Neurospora crassa Pre-mRNA-splicing factor rse1 (msp-5) [Q7RYR4]

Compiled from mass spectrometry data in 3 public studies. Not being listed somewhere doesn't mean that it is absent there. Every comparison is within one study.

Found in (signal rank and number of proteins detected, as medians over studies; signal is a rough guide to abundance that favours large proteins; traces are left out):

- conidia: no. 340 of 3600 (1 study)
- mycelium: no. 680 of 3600 (1 study)
- cultured cells: no. 1100 of 3200 (2 studies, 790 to 1400)